Staphylococcus aureus proteins enriched by nitroimidazole probe ABP3 at 5 µM versus DMSO

Live Staphylococcus aureus were labelled with 5 µM of ABP3, a clickable analogue of an indolin-2-one nitroimidazole antibiotic. Probe-modified proteins were biotinylated after lysis, pulled down on avidin beads and compared with pull-downs from DMSO-treated cells. Unlike classic nitroimidazoles, which act through reductive DNA damage in anaerobes, these compounds kill aerobic bacteria, and the study found they also inhibit topoisomerase IV. Such probes report which proteins the reduced, reactive drug attaches to inside the bacterium.

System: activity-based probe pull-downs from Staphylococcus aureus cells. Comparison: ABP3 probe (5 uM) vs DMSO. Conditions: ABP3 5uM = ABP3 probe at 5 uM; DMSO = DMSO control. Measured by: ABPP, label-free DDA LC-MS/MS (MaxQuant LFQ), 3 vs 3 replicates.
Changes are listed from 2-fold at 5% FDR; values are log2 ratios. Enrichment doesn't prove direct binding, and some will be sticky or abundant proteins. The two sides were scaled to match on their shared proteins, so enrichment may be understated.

Of 913 proteins tested, 15 were enriched.

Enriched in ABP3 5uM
SAOUHSC_02778 (Uncharacterized oxidoreductase SAOUHSC_02778): +4.5; sbi (Immunoglobulin-binding protein Sbi): +2.2; SAOUHSC_02912 (3-dmu-9_3-mt domain-containing protein): +2.2; SAOUHSC_00834 (Thioredoxin, putative): +1.7; rplW (Large ribosomal subunit protein uL23): +1.7; hly (Alpha-hemolysin): +1.6; tpx (Thiol peroxidase): +1.4; sdrD (Serine-aspartate repeat-containing protein D): +1.4; SAOUHSC_02554 (Fe/B12 periplasmic-binding domain-containing protein): +1.3; SAOUHSC_00835 (Arsenate reductase): +1.2; SAOUHSC_00562 (Phosphomethylpyrimidine kinase): +1.2.
isaA (Probable transglycosylase IsaA): +1.2; asp23 (Alkaline shock protein 23): +1.1; rpsG (Small ribosomal subunit protein uS7): +1.0; azoR (FMN-dependent NADH:quinone oxidoreductase): +1.0.

The oxidoreductase SAOUHSC_02778 is the strongest hit, at about 23-fold. Thiol-redox proteins are prominent, including a putative thioredoxin, thiol peroxidase and arsenate reductase. They appear alongside the surface proteins Sbi, SdrD and IsaA and the secreted alpha-hemolysin.